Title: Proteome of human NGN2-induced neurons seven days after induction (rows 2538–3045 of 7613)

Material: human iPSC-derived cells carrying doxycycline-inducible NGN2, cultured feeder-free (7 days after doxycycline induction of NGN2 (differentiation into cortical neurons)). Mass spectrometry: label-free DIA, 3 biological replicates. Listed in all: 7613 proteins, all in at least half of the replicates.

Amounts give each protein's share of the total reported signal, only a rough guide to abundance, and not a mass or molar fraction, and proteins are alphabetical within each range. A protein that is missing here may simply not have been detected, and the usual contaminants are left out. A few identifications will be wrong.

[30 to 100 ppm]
* ABI2 Abl interactor 2
* ACBD3 Golgi resident protein GCP60
* ACBD6 Acyl-CoA-binding domain-containing protein 6
* ACO1 Cytoplasmic aconitate hydratase
* ACOT8 Acyl-coenzyme A thioesterase 8
* ACSF3 Malonate--CoA ligase ACSF3, mitochondrial
* ACY1 Aminoacylase-1
* ADD3 Gamma-adducin
* ADGRL2 Adhesion G protein-coupled receptor L2
* ADPRM Manganese-dependent ADP-ribose/CDP-alcohol diphosphatase
* AGAP1 Arf-GAP with GTPase, ANK repeat and PH domain-containing protein 1
* AGO1 Protein argonaute-1
* AGTPBP1 Cytosolic carboxypeptidase 1
* AKAP17A A-kinase anchor protein 17A
* ALDOC Fructose-bisphosphate aldolase C
* ALG6 Dolichyl pyrophosphate Man9GlcNAc2 alpha-1,3-glucosyltransferase
* AMFR E3 ubiquitin-protein ligase AMFR
* AMT Aminomethyltransferase, mitochondrial
* ANKRD17 Ankyrin repeat domain-containing protein 17
* ANXA3 Annexin A3
* AP1S1 AP-1 complex subunit sigma-1A
* APOOL MICOS complex subunit MIC27
* APPL1 DCC-interacting protein 13-alpha
* ARHGAP17 Rho GTPase-activating protein 17
* ARHGAP35 Rho GTPase-activating protein 35
* ARHGEF7 Rho guanine nucleotide exchange factor 7
* ARL6IP1 ADP-ribosylation factor-like protein 6-interacting protein 1
* ARL6IP5 PRA1 family protein 3
* ARMC6 Armadillo repeat-containing protein 6
* ARPC1B Actin-related protein 2/3 complex subunit 1B
* ARRB2 Beta-arrestin-2
* ASCC1 Activating signal cointegrator 1 complex subunit 1
* ASCC3 Activating signal cointegrator 1 complex subunit 3
* ATAD2B ATPase family AAA domain-containing protein 2B
* ATL2 Atlastin-2
* ATP6V1F V-type proton ATPase subunit F
* ATP6V1G2 V-type proton ATPase subunit G 2
* ATP9A Probable phospholipid-transporting ATPase IIA
* ATPAF1 ATP synthase mitochondrial F1 complex assembly factor 1
* ATRN Attractin
* BACC1 BPTF-associated chromatin complex component 1
* BAZ2A Bromodomain adjacent to zinc finger domain protein 2A
* BCAT2 Branched-chain-amino-acid aminotransferase, mitochondrial
* BCCIP BRCA2 and CDKN1A-interacting protein
* BCKDHB 2-oxoisovalerate dehydrogenase subunit beta, mitochondrial
* BCL7A B-cell CLL/lymphoma 7 protein family member A
* BCL7B B-cell CLL/lymphoma 7 protein family member B
* BCS1L Mitochondrial chaperone BCS1
* BLVRB Flavin reductase (NADPH)
* BRD4 Bromodomain-containing protein 4
* BROX BRO1 domain-containing protein BROX
* BRSK1 Serine/threonine-protein kinase BRSK1
* BRWD1 Bromodomain and WD repeat-containing protein 1
* BTF3 Transcription factor BTF3
* C19orf12 Protein C19orf12
* CAPN5 Calpain-5
* CCDC127 Coiled-coil domain-containing protein 127
* CCDC51 Mitochondrial potassium channel
* CCDC88A Girdin
* CDC23 Cell division cycle protein 23 homolog
* CDC34 Ubiquitin-conjugating enzyme E2 R1
* CDC73 Parafibromin
* CDK5RAP3 CDK5 regulatory subunit-associated protein 3
* CDKN2AIP CDKN2A-interacting protein
* CDR2L Cerebellar degeneration-related protein 2-like
* CECR2 Chromatin remodeling regulator CECR2
* CERT1 Ceramide transfer protein
* CHCHD6 MICOS complex subunit MIC25
* CHD2 Chromodomain-helicase-DNA-binding protein 2
* CHLSN Protein cholesin
* CHMP2B Charged multivesicular body protein 2b
* CLDN6 Claudin-6
* CLINT1 Clathrin interactor 1
* CLPB Mitochondrial disaggregase
* CLPTM1L Lipid scramblase CLPTM1L
* CLUH Clustered mitochondria protein homolog
* CMIP C-Maf-inducing protein
* CMSS1 Protein CMSS1
* CNOT10 CCR4-NOT transcription complex subunit 10
* CNOT9 CCR4-NOT transcription complex subunit 9
* CNTNAP1 Contactin-associated protein 1
* COQ5 2-methoxy-6-polyprenyl-1,4-benzoquinol methylase, mitochondrial
* COX6A1 Cytochrome c oxidase subunit 6A1, mitochondrial
* CPPED1 Serine/threonine-protein phosphatase CPPED1
* CPSF4 Cleavage and polyadenylation specificity factor subunit 4
* CRACD Capping protein-inhibiting regulator of actin dynamics
* CRELD1 Protein disulfide isomerase CRELD1
* CSTF3 Cleavage stimulation factor subunit 3
* CTIF CBP80/20-dependent translation initiation factor
* CTSZ Cathepsin Z
* CXXC5 CXXC-type zinc finger protein 5
* DAAM1 Disheveled-associated activator of morphogenesis 1
* DACT3 Dapper homolog 3
* DBR1 Lariat debranching enzyme
* DCAF13 DDB1- and CUL4-associated factor 13
* DCTN6 Dynactin subunit 6
* DCUN1D1 DCN1-like protein 1
* DDX20 Probable ATP-dependent RNA helicase DDX20
* DDX24 ATP-dependent RNA helicase DDX24
* DDX27 Probable ATP-dependent RNA helicase DDX27
* DDX41 Probable ATP-dependent RNA helicase DDX41
* DDX52 Probable ATP-dependent RNA helicase DDX52
* DHODH Dihydroorotate dehydrogenase (quinone), mitochondrial
* DHRS4 Dehydrogenase/reductase SDR family member 4
* DHX16 Pre-mRNA-splicing factor ATP-dependent RNA helicase DHX16
* DHX29 ATP-dependent RNA helicase DHX29
* DIP2B Disco-interacting protein 2 homolog B
* DLG1 Disks large homolog 1
* DLG3 Disks large homolog 3
* DLG4 Disks large homolog 4
* DMXL2 DmX-like protein 2
* DNAJC10 DnaJ homolog subfamily C member 10
* DPF2 Zinc finger protein ubi-d4
* DPY30 Protein dpy-30 homolog
* DUT Deoxyuridine 5'-triphosphate nucleotidohydrolase, mitochondrial
* DYNC2H1 Cytoplasmic dynein 2 heavy chain 1
* DYRK1B Dual specificity tyrosine-phosphorylation-regulated kinase 1B
* EARS2 Nondiscriminating glutamyl-tRNA synthetase EARS2, mitochondrial
* EBF1 Transcription factor COE1
* EBF2 Transcription factor COE2
* ECHDC1 Ethylmalonyl-CoA decarboxylase
* EEA1 Early endosome antigen 1
* EFL1 Elongation factor-like GTPase 1
* EFR3B Protein EFR3 homolog B
* EIPR1 EARP and GARP complex-interacting protein 1
* ELAC2 Zinc phosphodiesterase ELAC protein 2
* ELMO2 Engulfment and cell motility protein 2
* ELOVL5 Very long chain fatty acid elongase 5
* ELP3 Elongator complex protein 3
* EMC4 ER membrane protein complex subunit 4
* EPB41L5 Band 4.1-like protein 5
* EPDR1 Mammalian ependymin-related protein 1
* EPHB1 Ephrin type-B receptor 1
* EPN3 Epsin-3
* ERC1 ELKS/Rab6-interacting/CAST family member 1
* ERI3 ERI1 exoribonuclease 3
* EXOC6B Exocyst complex component 6B
* EXOC8 Exocyst complex component 8
* EXOSC1 Exosome complex component CSL4
* EXOSC10 Exosome complex component 10
* EXOSC5 Exosome complex component RRP46
* F8A1 40-kDa huntingtin-associated protein
* FAM114A2 Protein FAM114A2
* FAM50A Protein FAM50A
* FBXO22 F-box only protein 22
* FGF13 Fibroblast growth factor 13
* FIP1L1 Pre-mRNA 3'-end-processing factor FIP1
* FKBP10 Peptidyl-prolyl cis-trans isomerase FKBP10
* FKBP5 Peptidyl-prolyl cis-trans isomerase FKBP5
* FLCN Folliculin
* FLYWCH2 FLYWCH family member 2
* FMNL1 Formin-like protein 1
* FTSJ3 pre-rRNA 2'-O-ribose RNA methyltransferase FTSJ3
* FUNDC2 FUN14 domain-containing protein 2
* FYTTD1 UAP56-interacting factor
* GALC Galactocerebrosidase
* GAMT Guanidinoacetate N-methyltransferase
* GATAD2A Transcriptional repressor p66-alpha
* GATM Glycine amidinotransferase, mitochondrial
* GBA2 Non-lysosomal glucosylceramidase
* GCA Grancalcin
* GEMIN4 Gem-associated protein 4
* GGPS1 Geranylgeranyl pyrophosphate synthase
* GHITM Growth hormone-inducible transmembrane protein
* GIPC1 PDZ domain-containing protein GIPC1
* GLA Alpha-galactosidase A
* GNL1 Guanine nucleotide-binding protein-like 1
* GNL2 Nucleolar GTP-binding protein 2
* GOLGA4 Golgin subfamily A member 4
* GPAA1 GPI-anchor transamidase component GPAA1
* GPCPD1 Glycerophosphocholine phosphodiesterase GPCPD1
* GPKOW G-patch domain and KOW motifs-containing protein
* GRK2 Beta-adrenergic receptor kinase 1
* GRWD1 Glutamate-rich WD repeat-containing protein 1
* GSTA4 Glutathione S-transferase A4
* GSTK1 Glutathione S-transferase kappa 1
* GTF2A2 Transcription initiation factor IIA subunit 2
* GTF2B Transcription initiation factor IIB
* GTF2F1 General transcription factor IIF subunit 1
* GTF3C3 General transcription factor 3C polypeptide 3
* GUSB Beta-glucuronidase
* H1-1 Histone H1.1
* H2AC21 Histone H2A type 2-B
* H3-7 Histone H3-7
* HEATR3 HEAT repeat-containing protein 3
* HEBP1 Heme-binding protein 1
* HECTD3 E3 ubiquitin-protein ligase HECTD3
* HECTD4 Probable E3 ubiquitin-protein ligase HECTD4
* HERC4 Probable E3 ubiquitin-protein ligase HERC4
* HIKESHI Protein Hikeshi
* HIP1 Huntingtin-interacting protein 1
* HK2 Hexokinase-2
* HMOX2 Heme oxygenase 2
* HSPA13 Heat shock 70 kDa protein 13
* HSPA14 Heat shock 70 kDa protein 14
* HTATIP2 Protein HTATIP2
* IBA57 Iron-sulfur cluster assembly factor IBA57, mitochondrial
* IFT25 Intraflagellar transport protein 25 homolog
* IGBP1 Immunoglobulin-binding protein 1
* IGSF3 Immunoglobulin superfamily member 3
* IMP4 U3 small nucleolar ribonucleoprotein protein IMP4
* IMPDH1 Inosine-5'-monophosphate dehydrogenase 1
* INTS11 Integrator complex subunit 11
* KATNAL1 Katanin p60 ATPase-containing subunit A-like 1
* KDSR 3-ketodihydrosphingosine reductase
* KIF3B Kinesin-like protein KIF3B
* KIFBP KIF-binding protein
* LACTB2 Endoribonuclease LACTB2
* LAMB1 Laminin subunit beta-1
* LDB3 LIM domain-binding protein 3
* LMAN2L VIP36-like protein
* LRBA Lipopolysaccharide-responsive and beige-like anchor protein
* LRCH1 Leucine-rich repeat and calponin homology domain-containing protein 1
* LRCH2 Leucine-rich repeat and calponin homology domain-containing protein 2
* LRPAP1 Alpha-2-macroglobulin receptor-associated protein
* LRRC57 Leucine-rich repeat-containing protein 57
* LRSAM1 E3 ubiquitin-protein ligase LRSAM1
* LSM14B Protein LSM14 homolog B
* LSM6 U6 snRNA-associated Sm-like protein LSm6
* LZIC Protein LZIC
* MAD1L1 Mitotic spindle assembly checkpoint protein MAD1
* MADD MAP kinase-activating death domain protein
* MAP4K5 Mitogen-activated protein kinase kinase kinase kinase 5
* MAP7D1 MAP7 domain-containing protein 1
* MAPK8 Mitogen-activated protein kinase 8
* MAPK8IP3 C-Jun-amino-terminal kinase-interacting protein 3
* MARK1 Serine/threonine-protein kinase MARK1
* MAVS Mitochondrial antiviral-signaling protein
* MBLAC2 Acyl-coenzyme A thioesterase MBLAC2
* MCCC1 Methylcrotonoyl-CoA carboxylase subunit alpha, mitochondrial
* MCM3 DNA replication licensing factor MCM3
* MCM6 DNA replication licensing factor MCM6
* MECP2 Methyl-CpG-binding protein 2
* MED17 Mediator of RNA polymerase II transcription subunit 17
* MED23 Mediator of RNA polymerase II transcription subunit 23
* MEPCE 7SK snRNA methylphosphate capping enzyme
* METTL13 eEF1A lysine and N-terminal methyltransferase
* MEX3A RNA-binding protein MEX3A
* MFGE8 Lactadherin
* MFSD10 Major facilitator superfamily domain-containing protein 10
* MGST1 Microsomal glutathione S-transferase 1
* Mgu Uroporphyrinogen-III synthase
* MICOS13 MICOS complex subunit MIC13
* MID1 E3 ubiquitin-protein ligase Midline-1
* MIX23 Protein MIX23
* MMGT1 ER membrane protein complex subunit 5
* MOB2 MOB kinase activator 2
* MOSPD2 Motile sperm domain-containing protein 2
* MPC2 Mitochondrial pyruvate carrier 2
* MPI Mannose-6-phosphate isomerase
* MPRIP Myosin phosphatase Rho-interacting protein
* MPST 3-mercaptopyruvate sulfurtransferase
* MRE11 Double-strand break repair protein MRE11
* MRPL16 Large ribosomal subunit protein uL16m
* MRPL28 Large ribosomal subunit protein bL28m
* MRPL40 Large ribosomal subunit protein mL40
* MRPL46 Large ribosomal subunit protein mL46
* MRPL55 Large ribosomal subunit protein mL55
* MRPS14 Small ribosomal subunit protein uS14m
* MRPS24 Small ribosomal subunit protein uS3m
* MRPS25 Small ribosomal subunit protein mS25
* MRPS33 Small ribosomal subunit protein mS33
* MRPS35 Small ribosomal subunit protein mS35
* MRPS9 Small ribosomal subunit protein uS9m
* MSH2 DNA mismatch repair protein Msh2
* MTA3 Metastasis-associated protein MTA3
* MTFR1L Mitochondrial fission regulator 1-like
* MTMR2 Phosphatidylinositol-3,5-bisphosphate 3-phosphatase MTMR2
* MTMR9 Myotubularin-related protein 9
* MVK Mevalonate kinase
* NAA25 N-alpha-acetyltransferase 25, NatB auxiliary subunit
* NAA35 N-alpha-acetyltransferase 35, NatC auxiliary subunit
* NAGLU Alpha-N-acetylglucosaminidase
* NAP1L1 Nucleosome assembly protein 1-like 1
* NAT14 Probable N-acetyltransferase 14
* NCK1 SH2/SH3 adapter protein NCK1
* NCS1 Neuronal calcium sensor 1
* NDRG3 Protein NDRG3
* NGFR Tumor necrosis factor receptor superfamily member 16
* NHEJ1 Non-homologous end-joining factor 1
* NIP7 60S ribosome subunit biogenesis protein NIP7 homolog
* NKIRAS2 NF-kappa-B inhibitor-interacting Ras-like protein 2
* NMT2 Glycylpeptide N-tetradecanoyltransferase 2
* NOL4L Nucleolar protein 4-like
* NOL9 Polynucleotide 5'-hydroxyl-kinase NOL9
* NOP10 H/ACA ribonucleoprotein complex subunit 3
* NPTX2 Neuronal pentraxin-2
* NQO1 NAD(P)H dehydrogenase [quinone] 1
* NRXN2 Neurexin-2
* NT5C 5'(3')-deoxyribonucleotidase, cytosolic type
* NUCB2 Nucleobindin-2
* NUP153 Nuclear pore complex protein Nup153
* OCRL Inositol polyphosphate 5-phosphatase OCRL
* OPA3 Optic atrophy 3 protein
* OSGEP tRNA N6-adenosine threonylcarbamoyltransferase
* OSTF1 Osteoclast-stimulating factor 1
* OTUD6B Deubiquitinase OTUD6B
* PAK4 Serine/threonine-protein kinase PAK 4
* PANK4 4'-phosphopantetheine phosphatase
* PAPOLA Poly(A) polymerase alpha
* PCNA Proliferating cell nuclear antigen
* PCSK1N ProSAAS
* PDCD4 Programmed cell death protein 4
* PDCL3 Phosducin-like protein 3
* PDE4DIP Myomegalin
* PDK1 [Pyruvate dehydrogenase (acetyl-transferring)] kinase isozyme 1, mitochondrial
* PELO Protein pelota homolog
* PEX11B Peroxisomal membrane protein 11B
* PHPT1 14 kDa phosphohistidine phosphatase
* PHYHIPL Phytanoyl-CoA hydroxylase-interacting protein-like
* PIGT GPI-anchor transamidase component PIGT
* PIGU GPI-anchor transamidase component PIGU
* PIP5K1C Phosphatidylinositol 4-phosphate 5-kinase type-1 gamma
* PKN1 Serine/threonine-protein kinase N1
* PLCB3 1-phosphatidylinositol 4,5-bisphosphate phosphodiesterase beta-3
* PLEKHA5 Pleckstrin homology domain-containing family A member 5
* PLEKHA6 Pleckstrin homology domain-containing family A member 6
* PLPPR3 Phospholipid phosphatase-related protein type 3
* PMEL Melanocyte protein PMEL
* PMM2 Phosphomannomutase 2
* PNO1 RNA-binding protein PNO1
* PNPO Pyridoxine-5'-phosphate oxidase
* POGLUT2 Protein O-glucosyltransferase 2
* POLB DNA polymerase beta
* POLR2L DNA-directed RNA polymerases I, II, and III subunit RPABC5
* POP1 Ribonucleases P/MRP protein subunit POP1
* POU2F1 POU domain, class 2, transcription factor 1
* POU5F1 POU domain, class 5, transcription factor 1
* PPM1F Protein phosphatase 1F
* PPOX Protoporphyrinogen oxidase
* PPP1R12A Protein phosphatase 1 regulatory subunit 12A
* PPP1R14A Protein phosphatase 1 regulatory subunit 14A
* PPP1R21 Protein phosphatase 1 regulatory subunit 21
* PPP4R3A Serine/threonine-protein phosphatase 4 regulatory subunit 3A
* PPP6R3 Serine/threonine-protein phosphatase 6 regulatory subunit 3
* PREB Guanine nucleotide-exchange factor SEC12
* PRKAG2 5'-AMP-activated protein kinase subunit gamma-2
* PRKCE Protein kinase C epsilon type
* PRKCG Protein kinase C gamma type
* PRKG1 cGMP-dependent protein kinase 1
* PRP4K Serine/threonine-protein kinase PRP4 homolog
* PRRC2C Protein PRRC2C
* PSMD9 26S proteasome non-ATPase regulatory subunit 9
* PTGR2 Prostaglandin reductase 2
* PTK2 Focal adhesion kinase 1
* PTPRD Receptor-type tyrosine-protein phosphatase delta
* PTPRS Receptor-type tyrosine-protein phosphatase S
* PTRH2 Peptidyl-tRNA hydrolase 2, mitochondrial
* PUDP Pseudouridine-5'-phosphatase
* PWP1 Periodic tryptophan protein 1 homolog
* PWP2 Periodic tryptophan protein 2 homolog
* QRSL1 Glutamyl-tRNA(Gln) amidotransferase subunit A, mitochondrial
* RAB3C Ras-related protein Rab-3C
* RAB3GAP1 Rab3 GTPase-activating protein catalytic subunit
* RAB5C Ras-related protein Rab-5C
* RABEP1 Rab GTPase-binding effector protein 1
* RAI14 Ankycorbin
* RAPGEF2 Rap guanine nucleotide exchange factor 2
* RASA3 Ras GTPase-activating protein 3
* RBBP5 Retinoblastoma-binding protein 5
* RBBP9 Serine hydrolase RBBP9
* RBM15 RNA-binding protein 15
* RBM22 Pre-mRNA-splicing factor RBM22
* RBM34 RNA-binding protein 34
* RCL1 RNA 3'-terminal phosphate cyclase-like protein
* RCOR2 REST corepressor 2
* REPS1 RalBP1-associated Eps domain-containing protein 1
* RETREG2 Reticulophagy regulator 2
* REXO2 Oligoribonuclease, mitochondrial
* RFC3 Replication factor C subunit 3
* RFC5 Replication factor C subunit 5
* RNF20 E3 ubiquitin-protein ligase BRE1A
* RNF40 E3 ubiquitin-protein ligase BRE1B
* RPA3 Replication protein A 14 kDa subunit
* RRAGB Ras-related GTP-binding protein B
* RRAGD Ras-related GTP-binding protein D
* RRM1 Ribonucleoside-diphosphate reductase large subunit
* RSF1 Remodeling and spacing factor 1
* RTL8A Retrotransposon Gag-like protein 8A
* RWDD4 RWD domain-containing protein 4
* S100A11 Protein S100-A11
* SACS Sacsin
* SAMHD1 Deoxynucleoside triphosphate triphosphohydrolase SAMHD1
* SART1 U4/U6.U5 tri-snRNP-associated protein 1
* SCD Stearoyl-CoA desaturase
* SCG2 Secretogranin-2
* SCGN Secretagogin
* SCLY Selenocysteine lyase
* SCPEP1 Retinoid-inducible serine carboxypeptidase
* SCRIB Protein scribble homolog
* SCYL2 SCY1-like protein 2
* SEC24B Protein transport protein Sec24B
* SEH1L Nucleoporin SEH1
* SEL1L Protein sel-1 homolog 1
* SEMA5B Semaphorin-5B
* SENP3 Sentrin-specific protease 3
* SETD3 Actin-histidine N-methyltransferase
* SH3BGRL2 SH3 domain-binding glutamic acid-rich-like protein 2
* SHTN1 Shootin-1
* SLAIN2 SLAIN motif-containing protein 2
* SLC22A17 Solute carrier family 22 member 17
* SLC25A29 Mitochondrial basic amino acids transporter
* SLC44A2 Choline transporter-like protein 2
* SMAP2 Stromal membrane-associated protein 2
* SMARCAD1 SWI/SNF-related matrix-associated actin-dependent regulator of chromatin subfamily A containing DEAD/H box 1
* SMARCD3 SWI/SNF-related matrix-associated actin-dependent regulator of chromatin subfamily D member 3
* SMC2 Structural maintenance of chromosomes protein 2
* SMCHD1 Structural maintenance of chromosomes flexible hinge domain-containing protein 1
* SMN1 Survival motor neuron protein
* SMPD1 Sphingomyelin phosphodiesterase
* SNTB2 Beta-2-syntrophin
* SNX15 Sorting nexin-15
* SORBS1 Sorbin and SH3 domain-containing protein 1
* SORD Sorbitol dehydrogenase
* SPAG9 C-Jun-amino-terminal kinase-interacting protein 4
* SRCIN1 SRC kinase signaling inhibitor 1
* SRPK1 SRSF protein kinase 1
* SRPK2 SRSF protein kinase 2
* STAM Signal transducing adapter molecule 1
* STRN3 Striatin-3
* STX5 Syntaxin-5
* STX7 Syntaxin-7
* SUPT6H Transcription elongation factor SPT6
* SUPV3L1 ATP-dependent RNA helicase SUPV3L1, mitochondrial
* SURF1 Surfeit locus protein 1
* SYVN1 E3 ubiquitin-protein ligase synoviolin
* TACC1 Transforming acidic coiled-coil-containing protein 1
* TACO1 Translational activator of cytochrome c oxidase 1
* TBC1D13 TBC1 domain family member 13
* TBL2 Transducin beta-like protein 2
* TBL3 Transducin beta-like protein 3
* TERF2 Telomeric repeat-binding factor 2
* TERF2IP Telomeric repeat-binding factor 2-interacting protein 1
* TFB1M Dimethyladenosine transferase 1, mitochondrial
* TFIP11 Tuftelin-interacting protein 11
* THOC1 THO complex subunit 1
* TIMM10 Mitochondrial import inner membrane translocase subunit Tim10
* TIMM13 Mitochondrial import inner membrane translocase subunit Tim13
* TIMM21 Mitochondrial import inner membrane translocase subunit Tim21
* TMED1 Transmembrane emp24 domain-containing protein 1
* TMEM106B Transmembrane protein 106B
* TMEM163 Transmembrane protein 163
* TMEM35A Novel acetylcholine receptor chaperone
* TMEM70 Transmembrane protein 70, mitochondrial
* TMUB1 Transmembrane and ubiquitin-like domain-containing protein 1
* TOMM34 Mitochondrial import receptor subunit TOM34
* TRAPPC1 Trafficking protein particle complex subunit 1
* TRIM21 E3 ubiquitin-protein ligase TRIM21
* TRIM24 Transcription intermediary factor 1-alpha
* TRIM36 E3 ubiquitin-protein ligase TRIM36
* TRIP12 E3 ubiquitin-protein ligase TRIP12
* TRRAP Transformation/transcription domain-associated protein
* TSC22D2 TSC22 domain family protein 2
* TSNAX Translin-associated protein X
* TSPAN13 Tetraspanin-13
* TST Thiosulfate sulfurtransferase
* TUBGCP2 Gamma-tubulin complex component 2
* UBA5 Ubiquitin-like modifier-activating enzyme 5
* UBE3C Ubiquitin-protein ligase E3C
* UBL7 Ubiquitin-like protein 7
* UBQLN2 Ubiquilin-2
* UBXN6 UBX domain-containing protein 6
* UBXN7 UBX domain-containing protein 7
* UNC13A Protein unc-13 homolog A
* UNC45A Protein unc-45 homolog A
* UPF2 Regulator of nonsense transcripts 2
* UQCC2 Ubiquinol-cytochrome c reductase complex assembly factor 2
* USP15 Ubiquitin carboxyl-terminal hydrolase 15
* USP22 Ubiquitin carboxyl-terminal hydrolase 22
* USP24 Ubiquitin carboxyl-terminal hydrolase 24
* USP46 Ubiquitin carboxyl-terminal hydrolase 46
* USP48 Ubiquitin carboxyl-terminal hydrolase 48
* UTP18 U3 small nucleolar RNA-associated protein 18 homolog
* UTP20 Small subunit processome component 20 homolog
* UTP4 U3 small nucleolar RNA-associated protein 4 homolog
* VANGL2 Vang-like protein 2
* VASP Vasodilator-stimulated phosphoprotein
* VCAN Versican core protein
* VCPIP1 Deubiquitinating protein VCPIP1
* VIPAS39 Spermatogenesis-defective protein 39 homolog
* VPS11 Vacuolar protein sorting-associated protein 11 homolog
* VPS18 Vacuolar protein sorting-associated protein 18 homolog
* VPS26A Vacuolar protein sorting-associated protein 26A
* VPS28 Vacuolar protein sorting-associated protein 28 homolog
* VPS41 Vacuolar protein sorting-associated protein 41 homolog
* VPS51 Vacuolar protein sorting-associated protein 51 homolog
* VPS53 Vacuolar protein sorting-associated protein 53 homolog
* VTI1A Vesicle transport through interaction with t-SNAREs homolog 1A
* VTI1B Vesicle transport through interaction with t-SNAREs homolog 1B
* WASF1 Actin-binding protein WASF1
* WASH3P/WASH2P Putative WAS protein family homolog 3
* WASHC3 WASH complex subunit 3
* WDR11 WD repeat-containing protein 11
* WDR36 WD repeat-containing protein 36
* WDR37 WD repeat-containing protein 37
* WDR48 WD repeat-containing protein 48
* WDR82 WD repeat-containing protein 82
* WNK1 Serine/threonine-protein kinase WNK1
* WNK2 Serine/threonine-protein kinase WNK2
* WRNIP1 ATPase WRNIP1
* XAB2 Pre-mRNA-splicing factor SYF1
* YY1 Transcriptional repressor protein YY1
* ZC3H11A Zinc finger CCCH domain-containing protein 11A
* ZCCHC3 Zinc finger CCHC domain-containing protein 3
* ZFPL1 Zinc finger protein-like 1
* ZMIZ1 Zinc finger MIZ domain-containing protein 1
* ZNF579 Zinc finger protein 579
* ZW10 Centromere/kinetochore protein zw10 homolog